# Diphthine methyl ester synthase (DPH5), Gallus gallus [F1P418]

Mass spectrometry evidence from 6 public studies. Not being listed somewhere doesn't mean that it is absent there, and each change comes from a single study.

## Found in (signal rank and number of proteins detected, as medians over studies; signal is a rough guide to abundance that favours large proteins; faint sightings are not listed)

• DT40 cells  #3500 of 6100 (1 study)
• bursa of Fabricius (Gallus gallus with Reticuloendotheliosis virus)  #3900 of 5600 (1 study)
• midbrain  #4000 of 5800 (1 study)
• brain  #4200 of 6300 (1 study)

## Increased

• day 6 vs day 1 of chondrogenic culture, in chondrogenic micromass cultures from chicken embryonic limb bud chondroprogenitor cells: 2× (n=3)

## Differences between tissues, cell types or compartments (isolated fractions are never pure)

• migrasomes (collagen) vs cell body, in Gallus gallus embryo cells: 1.5× lower (n=3)
• migrasomes (trypsin) vs cell body, in Gallus gallus embryo cells: 1.4× lower (n=2)